racX – Broad specificity amino-acid racemase RacX in Bacillus subtilis

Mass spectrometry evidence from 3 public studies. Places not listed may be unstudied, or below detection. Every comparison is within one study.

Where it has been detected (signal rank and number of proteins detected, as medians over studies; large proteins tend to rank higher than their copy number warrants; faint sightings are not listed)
pellicle biofilm  no. 1700 of 2500 (1 study)

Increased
75 g/L surfactin (10 min) vs untreated, in Bacillus subtilis strain 168 (KM0) cells grown in mineral salt medium: 2.2× (n=3)
3% ethanol (60 min) vs untreated, in Bacillus subtilis PY79 wild-type cells: quantified only in WT ethanol (n=3)
3% ethanol (60 min) vs untreated, in stressosome deletion strain, in Bacillus subtilis PY79 cells with clean deletion of rsbRA-rsbS and all other stressosome components: quantified only in Deletion ethanol (n=3)
3% ethanol (60 min) vs untreated, in rsbRA/rsbS stop-codon strain, in Bacillus subtilis PY79 cells with stop codons in rsbRA and rsbS and deletion of other stressosome components: quantified only in Stop ethanol (n=3)
20 h vs 8 h of biofilm growth, in pellicle biofilm of Bacillus subtilis NCIB 3610: 6.6× (n=3)
32 h vs 8 h of biofilm growth, in pellicle biofilm of Bacillus subtilis NCIB 3610: 7× (n=3)